Title: Zinc finger protein LEE1 (LEE1), Saccharomyces cerevisiae [Q02799]

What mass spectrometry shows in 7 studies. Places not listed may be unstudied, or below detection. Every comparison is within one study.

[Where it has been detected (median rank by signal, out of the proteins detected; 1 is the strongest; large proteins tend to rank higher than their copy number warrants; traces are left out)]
  colonies  rank 1600 of 2500 (1 study)

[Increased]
  2 h glycerol at 37°C vs glucose, wild type, in Saccharomyces cerevisiae BY4741 cells: quantified only in WT glycerol (n=4)
  atg13 deletion vs wild type, both under nitrogen starvation, in Saccharomyces cerevisiae W303-derived yeast cells: 2.2× (n=3)
  atg13 pho81 double deletion vs wild type, both under nitrogen starvation, in Saccharomyces cerevisiae W303-derived yeast cells: 2.2× (n=3)
  oleate vs glucose as carbon source, in whole cells of Saccharomyces cerevisiae strain BY4741: 3.9× (n=4)
  glucose starvation in SC medium for 20 h vs exponential growth in glucose medium, in haploid Saccharomyces cerevisiae cells grown in SCD medium: 5.4× (n=4)
  prior heat shock vs no heat shock, 20 h glucose starvation, in haploid Saccharomyces cerevisiae cells grown in SCD medium: 2.7× (n=4)

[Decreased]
  whi2 deletion vs wild type, in Saccharomyces cerevisiae P1 strain colonies grown 4 days on GMA medium: 1.6× (n=3)
  psr1 psr2 double deletion vs wild type, in Saccharomyces cerevisiae P1 strain colonies grown 4 days on GMA medium: 2.1× (n=3)
  antimycin A vs no antimycin A, 20 h glucose starvation, in haploid Saccharomyces cerevisiae cells grown in SCD medium: 8.3× (n=4)

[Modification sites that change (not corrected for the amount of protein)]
  S21 phosphorylation (Q02799): rapamycin for 1 h vs untreated, in npr1 deletion cells, in Saccharomyces cerevisiae cells grown in synthetic dextrose complete medium: 8× higher (n=3)
  S21 phosphorylation (Q02799): nitrogen starvation vs exponential growth, wild type, in Saccharomyces cerevisiae wild-type cells grown in synthetic dextrose complete medium: 11× higher (n=6)
  S282 phosphorylation (Q02799): nitrogen starvation vs exponential growth, wild type, in Saccharomyces cerevisiae wild-type cells grown in synthetic dextrose complete medium: 7.7× higher (n=6)